== Prefoldin subunit 2, putative (Tc00.1047053508777.180) in Trypanosoma cruzi [Q4DS55] ==

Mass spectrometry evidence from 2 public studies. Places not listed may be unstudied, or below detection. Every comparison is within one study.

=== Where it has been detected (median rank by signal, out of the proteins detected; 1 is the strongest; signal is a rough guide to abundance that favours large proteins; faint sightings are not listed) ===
- cultured cells  #480 of 1900 (1 study)
- cultured cells  #630 of 1900 (1 study)
- amastigotes  #1400 of 4700 (1 study)
- epimastigotes  #2300 of 7500 (1 study)
- trypomastigotes  #2300 of 3400 (1 study)